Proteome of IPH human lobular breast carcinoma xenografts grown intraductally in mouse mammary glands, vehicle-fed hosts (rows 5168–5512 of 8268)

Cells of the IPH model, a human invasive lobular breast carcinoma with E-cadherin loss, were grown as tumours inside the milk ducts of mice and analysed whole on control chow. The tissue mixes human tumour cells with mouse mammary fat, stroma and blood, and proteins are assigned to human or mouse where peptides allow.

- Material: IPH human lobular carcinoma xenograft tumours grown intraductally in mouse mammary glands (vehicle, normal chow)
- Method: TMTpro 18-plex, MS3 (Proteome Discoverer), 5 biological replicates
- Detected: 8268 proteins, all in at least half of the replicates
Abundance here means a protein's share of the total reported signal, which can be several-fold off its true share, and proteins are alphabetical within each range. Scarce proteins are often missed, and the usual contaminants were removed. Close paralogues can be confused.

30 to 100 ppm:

| gene | accession | name | matched species |
| --- | --- | --- | --- |
| Abca9 | Q8K449 | ATP-binding cassette sub-family A member 9 | Mus musculus |
| ABCB11 | O95342 | Bile salt export pump | Homo sapiens |
| Abhd11 | Q8K4F5 | sn-1-specific diacylglycerol lipase ABHD11 | Mus musculus |
| ABHD12 | Q8N2K0 | Lysophosphatidylserine lipase ABHD12 | Homo sapiens |
| Abhd5 | Q9DBL9 | 1-acylglycerol-3-phosphate O-acyltransferase ABHD5 | Mus musculus |
| ABL1 | P00519 | Tyrosine-protein kinase ABL1 | Homo sapiens |
| Ablim1 | Q8K4G5 | Actin-binding LIM protein 1 | Mus musculus |
| Acbd5 | Q5XG73 | Acyl-CoA-binding domain-containing protein 5 | Mus musculus |
| Acot2 | Q9QYR9 | Acyl-coenzyme A thioesterase 2, mitochondrial | Mus musculus |
| ACSF3 | Q4G176 | Malonate--CoA ligase ACSF3, mitochondrial | Homo sapiens |
| ACTA1 | P68133 | Actin, alpha skeletal muscle | Homo sapiens |
| ACTR10 | Q9NZ32 | Actin-related protein 10 | Homo sapiens |
| Adss1 | P28650 | Adenylosuccinate synthetase isozyme 1 | Mus musculus |
| Agps | Q8C0I1 | Alkyldihydroxyacetonephosphate synthase, peroxisomal | Mus musculus |
| Ak2 | Q9WTP6 | Adenylate kinase 2, mitochondrial | Mus musculus |
| AKR7A2 | O43488 | Aflatoxin B1 aldehyde reductase member 2 | Homo sapiens |
| Amy1 | P00687 | Alpha-amylase 1 | Mus musculus |
| Apbb1ip | Q8R5A3 | Amyloid beta A4 precursor protein-binding family B member 1-interacting protein | Mus musculus |
| APOO | Q9BUR5 | MICOS complex subunit MIC26 | Homo sapiens |
| Aprt | P08030 | Adenine phosphoribosyltransferase | Mus musculus |
| Arg1 | Q61176 | Arginase-1 | Mus musculus |
| ARGLU1 | Q9NWB6 | Arginine and glutamate-rich protein 1 | Homo sapiens |
| ARHGAP18 | Q8N392 | Rho GTPase-activating protein 18 | Homo sapiens |
| Arhgap25 | Q8BYW1 | Rho GTPase-activating protein 25 | Mus musculus |
| ARMCX1 | Q9P291 | Armadillo repeat-containing X-linked protein 1 | Homo sapiens |
| ARPC5L | Q9BPX5 | Actin-related protein 2/3 complex subunit 5-like protein | Homo sapiens |
| Arpp19 | P56212 | cAMP-regulated phosphoprotein 19 | Mus musculus |
| ATG9A | Q7Z3C6 | Autophagy-related protein 9A | Homo sapiens |
| ATXN7L3B | Q96GX2 | Ataxin-7-like protein 3B | Homo sapiens |
| BAG2 | O95816 | BAG family molecular chaperone regulator 2 | Homo sapiens |
| BAG5 | Q9UL15 | BAG family molecular chaperone regulator 5 | Homo sapiens |
| BCR | P11274 | Breakpoint cluster region protein | Homo sapiens |
| C2 | P21180 | Complement C2 | Mus musculus |
| CBR1 | P16152 | Carbonyl reductase [NADPH] 1 | Homo sapiens |
| Cbr4 | Q91VT4 | 3-oxoacyl-[acyl-carrier-protein] reductase | Mus musculus |
| Cc2d1b | Q8BRN9 | Coiled-coil and C2 domain-containing protein 1B | Mus musculus |
| CCDC93 | Q567U6 | Coiled-coil domain-containing protein 93 | Homo sapiens |
| CCDC9B | Q6ZUT6 | Coiled-coil domain-containing protein 9B | Homo sapiens |
| Cct3 | P80318 | T-complex protein 1 subunit gamma | Mus musculus |
| Cd300lg | Q1ERP8 | CMRF35-like molecule 9 | Mus musculus |
| CD59 | P13987 | CD59 glycoprotein | Homo sapiens |
| Cfp | P11680 | Properdin | Mus musculus |
| Chi3l1 | Q61362 | Chitinase-3-like protein 1 | Mus musculus |
| CHMP4C | Q96CF2 | Charged multivesicular body protein 4c | Homo sapiens |
| CIZ1 | Q9ULV3 | Cip1-interacting zinc finger protein | Homo sapiens |
| CMSS1 | Q9BQ75 | Protein CMSS1 | Homo sapiens |
| CNKSR1 | Q969H4 | Connector enhancer of kinase suppressor of ras 1 | Homo sapiens |
| Col4a1 | P02463 | Collagen alpha-1(IV) chain | Mus musculus |
| Col4a2 | P08122 | Collagen alpha-2(IV) chain | Mus musculus |
| Copb2 | O55029 | Coatomer subunit beta' | Mus musculus |
| Cr1l | Q64735 | Complement component receptor 1-like protein | Mus musculus |
| CRIP2 | P52943 | Cysteine-rich protein 2 | Homo sapiens |
| CRLF3 | Q8IUI8 | Cytokine receptor-like factor 3 | Homo sapiens |
| Cyp2e1 | Q05421 | Cytochrome P450 2E1 | Mus musculus |
| DAGLB | Q8NCG7 | Diacylglycerol lipase-beta | Homo sapiens |
| DCAF11 | Q8TEB1 | DDB1- and CUL4-associated factor 11 | Homo sapiens |
| DCP1A | Q9NPI6 | mRNA-decapping enzyme 1A | Homo sapiens |
| Dctn3 | Q9Z0Y1 | Dynactin subunit 3 | Mus musculus |
| Ddhd2 | Q80Y98 | Triacylglycerol hydrolase DDHD2 | Mus musculus |
| DDI2 | Q5TDH0 | Protein DDI1 homolog 2 | Homo sapiens |
| Ddrgk1 | Q80WW9 | DDRGK domain-containing protein 1 | Mus musculus |
| DDX49 | Q9Y6V7 | Probable ATP-dependent RNA helicase DDX49 | Homo sapiens |
| DERA | Q9Y315 | Deoxyribose-phosphate aldolase | Homo sapiens |
| DHFR | P00374 | Dihydrofolate reductase | Homo sapiens |
| Dhx9 | O70133 | ATP-dependent RNA helicase A | Mus musculus |
| Diaph1 | O08808 | Protein diaphanous homolog 1 | Mus musculus |
| Dlg3 | P70175 | Disks large homolog 3 | Mus musculus |
| DNALI1 | O14645 | Axonemal dynein light intermediate polypeptide 1 | Homo sapiens |
| DNTTIP2 | Q5QJE6 | Deoxynucleotidyltransferase terminal-interacting protein 2 | Homo sapiens |
| Dock11 | A2AF47 | Dedicator of cytokinesis protein 11 | Mus musculus |
| DPF2 | Q92785 | Zinc finger protein ubi-d4 | Homo sapiens |
| DPH2 | Q9BQC3 | 2-(3-amino-3-carboxypropyl)histidine synthase subunit 2 | Homo sapiens |
| DPP8 | Q6V1X1 | Dipeptidyl peptidase 8 | Homo sapiens |
| Dtd2 | Q8BHA3 | D-aminoacyl-tRNA deacylase 2 | Mus musculus |
| DTNBP1 | Q96EV8 | Dysbindin | Homo sapiens |
| DUS2 | Q9NX74 | tRNA-dihydrouridine(20) synthase [NAD(P)+]-like | Homo sapiens |
| DYNC2H1 | Q8NCM8 | Cytoplasmic dynein 2 heavy chain 1 | Homo sapiens |
| E2F4 | Q16254 | Transcription factor E2F4 | Homo sapiens |
| EAPP | Q56P03 | E2F-associated phosphoprotein | Homo sapiens |
| Ecsit | Q9QZH6 | Evolutionarily conserved signaling intermediate in Toll pathway, mitochondrial | Mus musculus |
| ECSIT | Q9BQ95 | Evolutionarily conserved signaling intermediate in Toll pathway, mitochondrial | Homo sapiens |
| EEFSEC | P57772 | Selenocysteine-specific elongation factor | Homo sapiens |
| Efnb1 | P52795 | Ephrin-B1 | Mus musculus |
| Eif3j2 | Q66JS6 | Eukaryotic translation initiation factor 3 subunit J-B | Mus musculus |
| EMD | P50402 | Emerin | Homo sapiens |
| Eml2 | Q7TNG5 | Echinoderm microtubule-associated protein-like 2 | Mus musculus |
| ENTPD5 | O75356 | Nucleoside diphosphate phosphatase ENTPD5 | Homo sapiens |
| Entpd5 | Q9WUZ9 | Ectonucleoside triphosphate diphosphohydrolase 5 | Mus musculus |
| EOGT | Q5NDL2 | EGF domain-specific O-linked N-acetylglucosamine transferase | Homo sapiens |
| Ep400 | Q8CHI8 | E1A-binding protein p400 | Mus musculus |
| Epn2 | Q8CHU3 | Epsin-2 | Mus musculus |
| ESF1 | Q9H501 | ESF1 homolog | Homo sapiens |
| ESRP2 | Q9H6T0 | Epithelial splicing regulatory protein 2 | Homo sapiens |
| Evl | P70429 | Ena/VASP-like protein | Mus musculus |
| EXOC5 | O00471 | Exocyst complex component 5 | Homo sapiens |
| Fabp3 | P11404 | Fatty acid-binding protein, heart | Mus musculus |
| FAM91A1 | Q658Y4 | Protein FAM91A1 | Homo sapiens |
| FANCI | Q9NVI1 | Fanconi anemia group I protein | Homo sapiens |
| FBXO6 | Q9NRD1 | F-box only protein 6 | Homo sapiens |
| Fnbp1 | Q80TY0 | Formin-binding protein 1 | Mus musculus |
| FOCAD | Q5VW36 | Focadhesin | Homo sapiens |
| GABPB1 | Q06547 | GA-binding protein subunit beta-1 | Homo sapiens |
| Galk1 | Q9R0N0 | Galactokinase | Mus musculus |
| GALT | P07902 | Galactose-1-phosphate uridylyltransferase | Homo sapiens |
| GCLM | P48507 | Glutamate--cysteine ligase regulatory subunit | Homo sapiens |
| GCNT1 | Q02742 | Beta-1,3-galactosyl-O-glycosyl-glycoprotein beta-1,6-N-acetylglucosaminyltransferase | Homo sapiens |
| Gfus | P23591 | GDP-L-fucose synthase | Mus musculus |
| GHITM | Q9H3K2 | Growth hormone-inducible transmembrane protein | Homo sapiens |
| GLMN | Q92990 | Glomulin | Homo sapiens |
| Glo1 | Q9CPU0 | Lactoylglutathione lyase | Mus musculus |
| GM2A | P17900 | Ganglioside GM2 activator | Homo sapiens |
| GMPR2 | Q9P2T1 | GMP reductase 2 | Homo sapiens |
| GNAI2 | P04899 | Guanine nucleotide-binding protein G(i) subunit alpha-2 | Homo sapiens |
| GNG5B | A0A804HLA8 | Guanine nucleotide-binding protein G(I)/G(S)/G(O) subunit gamma-5B | Homo sapiens |
| GPALPP1 | Q8IXQ4 | GPALPP motifs-containing protein 1 | Homo sapiens |
| Guk1 | Q64520 | Guanylate kinase | Mus musculus |
| HDHD2 | Q9H0R4 | Haloacid dehalogenase-like hydrolase domain-containing protein 2 | Homo sapiens |
| Hint1 | P70349 | Adenosine 5'-monophosphoramidase HINT1 | Mus musculus |
| HIRIP3 | Q9BW71 | HIRA-interacting protein 3 | Homo sapiens |
| HLA-B | P01889 | HLA class I histocompatibility antigen, B alpha chain | Homo sapiens |
| Hnmt | Q91VF2 | Histamine N-methyltransferase | Mus musculus |
| Hp1bp3 | Q3TEA8 | Heterochromatin protein 1-binding protein 3 | Mus musculus |
| HS2ST1 | Q7LGA3 | Heparan sulfate 2-O-sulfotransferase 1 | Homo sapiens |
| HSBP1 | O75506 | Heat shock factor-binding protein 1 | Homo sapiens |
| IDS | P22304 | Iduronate 2-sulfatase | Homo sapiens |
| IDUA | P35475 | Alpha-L-iduronidase | Homo sapiens |
| IFIH1 | Q9BYX4 | Interferon-induced helicase C domain-containing protein 1 | Homo sapiens |
| INPP4B | O15327 | Inositol polyphosphate 4-phosphatase type II | Homo sapiens |
| Inpp5k | Q8C5L6 | Inositol polyphosphate 5-phosphatase K | Mus musculus |
| INTS12 | Q96CB8 | Integrator complex subunit 12 | Homo sapiens |
| INTS13 | Q9NVM9 | Integrator complex subunit 13 | Homo sapiens |
| INTS14 | Q96SY0 | Integrator complex subunit 14 | Homo sapiens |
| Irgq | Q8VIM9 | Immunity-related GTPase family Q protein | Mus musculus |
| Isoc2a | P85094 | Isochorismatase domain-containing protein 2A | Mus musculus |
| Isyna1 | Q9JHU9 | Inositol-3-phosphate synthase 1 | Mus musculus |
| Itga3 | Q62470 | Integrin alpha-3 | Mus musculus |
| Jpt1 | P97825 | Jupiter microtubule associated homolog 1 | Mus musculus |
| Kat7 | Q5SVQ0 | Histone acetyltransferase KAT7 | Mus musculus |
| KIFC1 | Q9BW19 | Kinesin-like protein KIFC1 | Homo sapiens |
| Klhdc4 | Q921I2 | Kelch domain-containing protein 4 | Mus musculus |
| LAMA5 | O15230 | Laminin subunit alpha-5 | Homo sapiens |
| LAMTOR2 | Q9Y2Q5 | Ragulator complex protein LAMTOR2 | Homo sapiens |
| LAMTOR3 | Q9UHA4 | Ragulator complex protein LAMTOR3 | Homo sapiens |
| LIMD1 | Q9UGP4 | LIM domain-containing protein 1 | Homo sapiens |
| LNPK | Q9C0E8 | Endoplasmic reticulum junction formation protein lunapark | Homo sapiens |
| Lrrc25 | Q8K1T1 | Leucine-rich repeat-containing protein 25 | Mus musculus |
| LYRM2 | Q9NU23 | LYR motif-containing protein 2 | Homo sapiens |
| MACROD2 | A1Z1Q3 | ADP-ribose glycohydrolase MACROD2 | Homo sapiens |
| Maged1 | Q9QYH6 | Melanoma-associated antigen D1 | Mus musculus |
| MAPT | P10636 | Microtubule-associated protein tau | Homo sapiens |
| MARCHF5 | Q9NX47 | E3 ubiquitin-protein ligase MARCHF5 | Homo sapiens |
| MBD3 | O95983 | Methyl-CpG-binding domain protein 3 | Homo sapiens |
| Meaf6 | Q2VPQ9 | Chromatin modification-related protein MEAF6 | Mus musculus |
| MED23 | Q9ULK4 | Mediator of RNA polymerase II transcription subunit 23 | Homo sapiens |
| MED24 | O75448 | Mediator of RNA polymerase II transcription subunit 24 | Homo sapiens |
| MICOS13 | Q5XKP0 | MICOS complex subunit MIC13 | Homo sapiens |
| Mmp2 | P33434 | 72 kDa type IV collagenase | Mus musculus |
| Mrpl1 | Q99N96 | Large ribosomal subunit protein uL1m | Mus musculus |
| Mrpl37 | Q921S7 | Large ribosomal subunit protein mL37 | Mus musculus |
| MRPL55 | Q7Z7F7 | Large ribosomal subunit protein mL55 | Homo sapiens |
| Mrps10 | Q80ZK0 | Small ribosomal subunit protein uS10m | Mus musculus |
| Msra | Q9D6Y7 | Mitochondrial peptide methionine sulfoxide reductase | Mus musculus |
| MT-ND5 | P03915 | NADH-ubiquinone oxidoreductase chain 5 | Homo sapiens |
| Mt1 | P02802 | Metallothionein-1 | Mus musculus |
| Mug2 | P28666 | Murinoglobulin-2 | Mus musculus |
| Mydgf | Q9CPT4 | Myeloid-derived growth factor | Mus musculus |
| Naa50 | Q6PGB6 | N-alpha-acetyltransferase 50 | Mus musculus |
| NCAPG | Q9BPX3 | Condensin complex subunit 3 | Homo sapiens |
| NDUFA12 | Q9UI09 | NADH dehydrogenase [ubiquinone] 1 alpha subcomplex subunit 12 | Homo sapiens |
| NDUFAF7 | Q7L592 | Protein arginine methyltransferase NDUFAF7, mitochondrial | Homo sapiens |
| NECAP2 | Q9NVZ3 | Adaptin ear-binding coat-associated protein 2 | Homo sapiens |
| NEDD4L | Q96PU5 | E3 ubiquitin-protein ligase NEDD4-like | Homo sapiens |
| Nherf1 | P70441 | Na(+)/H(+) exchange regulatory cofactor NHE-RF1 | Mus musculus |
| NIT1 | Q86X76 | Deaminated glutathione amidase | Homo sapiens |
| NOVA1 | P51513 | RNA-binding protein Nova-1 | Homo sapiens |
| NR2C2 | P49116 | Nuclear receptor subfamily 2 group C member 2 | Homo sapiens |
| Nrdc | Q8BHG1 | Nardilysin | Mus musculus |
| NTAN1 | Q96AB6 | Protein N-terminal asparagine amidohydrolase | Homo sapiens |
| Nub1 | P54729 | NEDD8 ultimate buster 1 | Mus musculus |
| NUDCD3 | Q8IVD9 | NudC domain-containing protein 3 | Homo sapiens |
| NUDT1 | P36639 | Oxidized purine nucleoside triphosphate hydrolase | Homo sapiens |
| Nudt5 | Q9JKX6 | ADP-sugar pyrophosphatase | Mus musculus |
| ODR4 | Q5SWX8 | Protein odr-4 homolog | Homo sapiens |
| Pa2g4 | P50580 | Proliferation-associated protein 2G4 | Mus musculus |
| Padi2 | Q08642 | Protein-arginine deiminase type-2 | Mus musculus |
| PBLD | P30039 | Phenazine biosynthesis-like domain-containing protein | Homo sapiens |
| Pcmtd1 | P59913 | Protein-L-isoaspartate O-methyltransferase domain-containing protein 1 | Mus musculus |
| PCNA | P12004 | Proliferating cell nuclear antigen | Homo sapiens |
| Pcnp | Q6P8I4 | PEST proteolytic signal-containing nuclear protein | Mus musculus |
| Pdhx | Q8BKZ9 | Pyruvate dehydrogenase protein X component, mitochondrial | Mus musculus |
| PDP1 | Q9P0J1 | [Pyruvate dehydrogenase [acetyl-transferring]]-phosphatase 1, mitochondrial | Homo sapiens |
| PDZK1 | Q5T2W1 | Na(+)/H(+) exchange regulatory cofactor NHE-RF3 | Homo sapiens |
| Pepd | Q11136 | Xaa-Pro dipeptidase | Mus musculus |
| Pfdn1 | Q9CWM4 | Prefoldin subunit 1 | Mus musculus |
| PHKA2 | P46019 | Phosphorylase b kinase regulatory subunit alpha, liver isoform | Homo sapiens |
| PIGK | Q92643 | GPI-anchor transamidase | Homo sapiens |
| Plbd2 | Q3TCN2 | Putative phospholipase B-like 2 | Mus musculus |
| PLRG1 | O43660 | Pleiotropic regulator 1 | Homo sapiens |
| Pmpcb | Q9CXT8 | Mitochondrial-processing peptidase subunit beta | Mus musculus |
| Pnpt1 | Q8K1R3 | Polyribonucleotide nucleotidyltransferase 1, mitochondrial | Mus musculus |
| Podxl | Q9R0M4 | Podocalyxin | Mus musculus |
| POLA1 | P09884 | DNA polymerase alpha catalytic subunit | Homo sapiens |
| Pold2 | O35654 | DNA polymerase delta subunit 2 | Mus musculus |
| POLD3 | Q15054 | DNA polymerase delta subunit 3 | Homo sapiens |
| POLE3 | Q9NRF9 | DNA polymerase epsilon subunit 3 | Homo sapiens |
| POLR2C | P19387 | DNA-directed RNA polymerase II subunit RPB3 | Homo sapiens |
| PPM1H | Q9ULR3 | Protein phosphatase 1H | Homo sapiens |
| PPP1R12A | O14974 | Protein phosphatase 1 regulatory subunit 12A | Homo sapiens |
| Ppp1r2 | Q9DCL8 | Protein phosphatase inhibitor 2 | Mus musculus |
| PPP2R5C | Q13362 | Serine/threonine-protein phosphatase 2A 56 kDa regulatory subunit gamma isoform | Homo sapiens |
| Ppp3cc | P48455 | Serine/threonine-protein phosphatase 2B catalytic subunit gamma isoform | Mus musculus |
| Ppp4r2 | Q0VGB7 | Serine/threonine-protein phosphatase 4 regulatory subunit 2 | Mus musculus |
| Prkar1b | P12849 | cAMP-dependent protein kinase type I-beta regulatory subunit | Mus musculus |
| Prnp | P04925 | Major prion protein | Mus musculus |
| PRXL2B | Q8TBF2 | Prostamide/prostaglandin F synthase | Homo sapiens |
| Psmb3 | Q9R1P1 | Proteasome subunit beta type-3 | Mus musculus |
| Psmd4 | O35226 | 26S proteasome non-ATPase regulatory subunit 4 | Mus musculus |
| PYDC1 | Q8WXC3 | Pyrin domain-containing protein 1 | Homo sapiens |
| RAB15 | P59190 | Ras-related protein Rab-15 | Homo sapiens |
| Rab21 | P35282 | Ras-related protein Rab-21 | Mus musculus |
| Rab34 | Q64008 | Ras-related protein Rab-34 | Mus musculus |
| RAB3A | P20336 | Ras-related protein Rab-3A | Homo sapiens |
| Rab3d | P35276 | Ras-related protein Rab-3D | Mus musculus |
| RAE1 | P78406 | mRNA export factor RAE1 | Homo sapiens |
| Rarres2 | Q9DD06 | Retinoic acid receptor responder protein 2 | Mus musculus |
| Rars1 | Q9D0I9 | Arginine--tRNA ligase, cytoplasmic | Mus musculus |
| Raver1 | Q9CW46 | Ribonucleoprotein PTB-binding 1 | Mus musculus |
| REPIN1 | Q9BWE0 | DNA-binding protein REPIN1 | Homo sapiens |
| RIOK1 | Q9BRS2 | Serine/threonine-protein kinase RIO1 | Homo sapiens |
| RNASEH2B | Q5TBB1 | Ribonuclease H2 subunit B | Homo sapiens |
| RPS5 | P46782 | Small ribosomal subunit protein uS7 | Homo sapiens |
| RTCB | Q9Y3I0 | RNA-splicing ligase RtcB homolog | Homo sapiens |
| RWDD4 | Q6NW29 | RWD domain-containing protein 4 | Homo sapiens |
| Scamp1 | Q8K021 | Secretory carrier-associated membrane protein 1 | Mus musculus |
| Scarb2 | O35114 | Lysosome membrane protein 2 | Mus musculus |
| SCO2 | O43819 | Protein SCO2 homolog, mitochondrial | Homo sapiens |
| Scpep1 | Q920A5 | Retinoid-inducible serine carboxypeptidase | Mus musculus |
| SDHAF2 | Q9NX18 | Succinate dehydrogenase assembly factor 2, mitochondrial | Homo sapiens |
| SDR39U1 | Q9NRG7 | Epimerase family protein SDR39U1 | Homo sapiens |
| Sel1l | Q9Z2G6 | Protein sel-1 homolog 1 | Mus musculus |
| SELENOP | P49908 | Selenoprotein P | Homo sapiens |
| Septin11 | Q8C1B7 | Septin-11 | Mus musculus |
| Septin8 | Q8CHH9 | Septin-8 | Mus musculus |
| SETD2 | Q9BYW2 | Histone-lysine N-methyltransferase SETD2 | Homo sapiens |
| Shmt2 | Q9CZN7 | Serine hydroxymethyltransferase, mitochondrial | Mus musculus |
| SIAE | Q9HAT2 | Sialate O-acetylesterase | Homo sapiens |
| Slc25a11 | Q9CR62 | Mitochondrial 2-oxoglutarate/malate carrier protein | Mus musculus |
| SMC1A | Q14683 | Structural maintenance of chromosomes protein 1A | Homo sapiens |
| SMG1 | Q96Q15 | Serine/threonine-protein kinase SMG1 | Homo sapiens |
| SMN1 | Q16637 | Survival motor neuron protein | Homo sapiens |
| Smoc1 | Q8BLY1 | SPARC-related modular calcium-binding protein 1 | Mus musculus |
| SMPD3 | Q9NY59 | Sphingomyelin phosphodiesterase 3 | Homo sapiens |
| SNIP1 | Q8TAD8 | Smad nuclear-interacting protein 1 | Homo sapiens |
| Snrpa | Q62189 | U1 small nuclear ribonucleoprotein A | Mus musculus |
| SNRPA1 | P09661 | U2 small nuclear ribonucleoprotein A' | Homo sapiens |
| Snx18 | Q91ZR2 | Sorting nexin-18 | Mus musculus |
| Spryd7 | Q3TFQ1 | SPRY domain-containing protein 7 | Mus musculus |
| Srp9 | P49962 | Signal recognition particle 9 kDa protein | Mus musculus |
| SS18 | Q15532 | Protein SSXT | Homo sapiens |
| STARD5 | Q9NSY2 | StAR-related lipid transfer protein 5 | Homo sapiens |
| STAT5A | P42229 | Signal transducer and activator of transcription 5A | Homo sapiens |
| STIM1 | Q13586 | Stromal interaction molecule 1 | Homo sapiens |
| STRIP1 | Q5VSL9 | Striatin-interacting protein 1 | Homo sapiens |
| STT3A | P46977 | Dolichyl-diphosphooligosaccharide--protein glycosyltransferase subunit STT3A | Homo sapiens |
| Stx16 | Q8BVI5 | Syntaxin-16 | Mus musculus |
| STXBP2 | Q15833 | Syntaxin-binding protein 2 | Homo sapiens |
| Sult1a1 | P52840 | Sulfotransferase 1A1 | Mus musculus |
| SYNJ2BP | P57105 | Synaptojanin-2-binding protein | Homo sapiens |
| TATDN3 | Q17R31 | Deoxyribonuclease TATDN3 | Homo sapiens |
| TBL3 | Q12788 | Transducin beta-like protein 3 | Homo sapiens |
| Tdg | P56581 | G/T mismatch-specific thymine DNA glycosylase | Mus musculus |
| Terf2ip | Q91VL8 | Telomeric repeat-binding factor 2-interacting protein 1 | Mus musculus |
| TEX264 | Q9Y6I9 | Testis-expressed protein 264 | Homo sapiens |
| Tgfbr3 | O88393 | Transforming growth factor beta receptor type 3 | Mus musculus |
| THADA | Q6YHU6 | tRNA (32-2'-O)-methyltransferase regulator THADA | Homo sapiens |
| TJAP1 | Q5JTD0 | Tight junction-associated protein 1 | Homo sapiens |
| TLN2 | Q9Y4G6 | Talin-2 | Homo sapiens |
| TMEM161B | Q8NDZ6 | Transmembrane protein 161B | Homo sapiens |
| TMEM168 | Q9H0V1 | Transmembrane protein 168 | Homo sapiens |
| TNFAIP8L3 | Q5GJ75 | Tumor necrosis factor alpha-induced protein 8-like protein 3 | Homo sapiens |
| TRAF3IP1 | Q8TDR0 | TRAF3-interacting protein 1 | Homo sapiens |
| Trap1 | Q9CQN1 | Heat shock protein 75 kDa, mitochondrial | Mus musculus |
| Trappc5 | Q9CQA1 | Trafficking protein particle complex subunit 5 | Mus musculus |
| TRIM21 | P19474 | E3 ubiquitin-protein ligase TRIM21 | Homo sapiens |
| Trim28 | Q62318 | Transcription intermediary factor 1-beta | Mus musculus |
| Trim56 | Q80VI1 | E3 ubiquitin-protein ligase TRIM56 | Mus musculus |
| TTC21B | Q7Z4L5 | Tetratricopeptide repeat protein 21B | Homo sapiens |
| Ttc7b | E9Q6P5 | Tetratricopeptide repeat protein 7B | Mus musculus |
| TUBG1 | P23258 | Tubulin gamma-1 chain | Homo sapiens |
| TUBGCP2 | Q9BSJ2 | Gamma-tubulin complex component 2 | Homo sapiens |
| Txnip | Q8BG60 | Thioredoxin-interacting protein | Mus musculus |
| Txnl1 | Q8CDN6 | Thioredoxin-like protein 1 | Mus musculus |
| Uap1 | Q91YN5 | UDP-N-acetylhexosamine pyrophosphorylase | Mus musculus |
| Uap1l1 | Q3TW96 | UDP-N-acetylhexosamine pyrophosphorylase-like protein 1 | Mus musculus |
| Ufsp2 | Q99K23 | Ufm1-specific protease 2 | Mus musculus |
| Uqcrfs1 | Q9CR68 | Cytochrome b-c1 complex subunit Rieske, mitochondrial | Mus musculus |
| USP48 | Q86UV5 | Ubiquitin carboxyl-terminal hydrolase 48 | Homo sapiens |
| UTP11 | Q9Y3A2 | Probable U3 small nucleolar RNA-associated protein 11 | Homo sapiens |
| Vasn | Q9CZT5 | Vasorin | Mus musculus |
| VPS41 | P49754 | Vacuolar protein sorting-associated protein 41 homolog | Homo sapiens |
| VWA1 | Q6PCB0 | von Willebrand factor A domain-containing protein 1 | Homo sapiens |
| WDR35 | Q9P2L0 | WD repeat-containing protein 35 | Homo sapiens |
| WDR91 | A4D1P6 | WD repeat-containing protein 91 | Homo sapiens |
| WWP1 | Q9H0M0 | NEDD4-like E3 ubiquitin-protein ligase WWP1 | Homo sapiens |
| XRCC4 | Q13426 | DNA repair protein XRCC4 | Homo sapiens |
| YTHDC1 | Q96MU7 | YTH domain-containing protein 1 | Homo sapiens |
| ZC3H18 | Q86VM9 | Zinc finger CCCH domain-containing protein 18 | Homo sapiens |
| ZC3HAV1L | Q96H79 | Zinc finger CCCH-type antiviral protein 1-like | Homo sapiens |
| ZFYVE26 | Q68DK2 | Zinc finger FYVE domain-containing protein 26 | Homo sapiens |
| ZKSCAN1 | P17029 | Zinc finger protein with KRAB and SCAN domains 1 | Homo sapiens |
| ZMAT2 | Q96NC0 | Zinc finger matrin-type protein 2 | Homo sapiens |
| ZMYM3 | Q14202 | Zinc finger MYM-type protein 3 | Homo sapiens |
| ZNF217 | O75362 | Zinc finger protein 217 | Homo sapiens |

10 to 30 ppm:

| gene | accession | description | matched species |
| --- | --- | --- | --- |
| ABITRAM | Q9NX38 | Protein Abitram | Homo sapiens |
| AFF4 | Q9UHB7 | AF4/FMR2 family member 4 | Homo sapiens |
| Anxa7 | Q07076 | Annexin A7 | Mus musculus |
| APIP | Q96GX9 | Methylthioribulose-1-phosphate dehydratase | Homo sapiens |
| ARHGEF2 | Q92974 | Rho guanine nucleotide exchange factor 2 | Homo sapiens |
| B3glct | Q8BHT6 | Beta-1,3-glucosyltransferase | Mus musculus |
| C1orf52 | Q8N6N3 | UPF0690 protein C1orf52 | Homo sapiens |
| CAVIN1 | Q6NZI2 | Caveolae-associated protein 1 | Homo sapiens |
| Ccdc90b | Q8C3X2 | Coiled-coil domain-containing protein 90B, mitochondrial | Mus musculus |
| Cdh11 | P55288 | Cadherin-11 | Mus musculus |
| CHMP7 | Q8WUX9 | Charged multivesicular body protein 7 | Homo sapiens |
| Col11a1 | Q61245 | Collagen alpha-1(XI) chain | Mus musculus |
| Fgfr1op2 | Q9CRA9 | FGFR1 oncogene partner 2 homolog | Mus musculus |
| FOXK2 | Q01167 | Forkhead box protein K2 | Homo sapiens |
| GCFC2 | P16383 | Intron Large complex component GCFC2 | Homo sapiens |
| HLA-G | P17693 | HLA class I histocompatibility antigen, alpha chain G | Homo sapiens |
| HPF1 | Q9NWY4 | Histone PARylation factor 1 | Homo sapiens |
| Ifi35 | Q9D8C4 | Interferon-induced 35 kDa protein homolog | Mus musculus |
| NCOA2 | Q15596 | Nuclear receptor coactivator 2 | Homo sapiens |
| NDUFA13 | Q9P0J0 | NADH dehydrogenase [ubiquinone] 1 alpha subcomplex subunit 13 | Homo sapiens |
| NOP16 | Q9Y3C1 | Nucleolar protein 16 | Homo sapiens |
| NUDT9 | Q9BW91 | ADP-ribose pyrophosphatase, mitochondrial | Homo sapiens |
| PREX1 | Q8TCU6 | Phosphatidylinositol 3,4,5-trisphosphate-dependent Rac exchanger 1 protein | Homo sapiens |
| Reep5 | Q60870 | Receptor expression-enhancing protein 5 | Mus musculus |
| RRP7A | Q9Y3A4 | Ribosomal RNA-processing protein 7 homolog A | Homo sapiens |
| SLX9 | Q9NSI2 | Ribosome biogenesis protein SLX9 homolog | Homo sapiens |
| Sptlc1 | O35704 | Serine palmitoyltransferase 1 | Mus musculus |
| Stoml2 | Q99JB2 | Stomatin-like protein 2, mitochondrial | Mus musculus |
| TBCK | Q8TEA7 | TBC domain-containing protein kinase-like protein | Homo sapiens |
| THOC7 | Q6I9Y2 | THO complex subunit 7 | Homo sapiens |
| WDR43 | Q15061 | WD repeat-containing protein 43 | Homo sapiens |
| Zc3h15 | Q3TIV5 | Zinc finger CCCH domain-containing protein 15 | Mus musculus |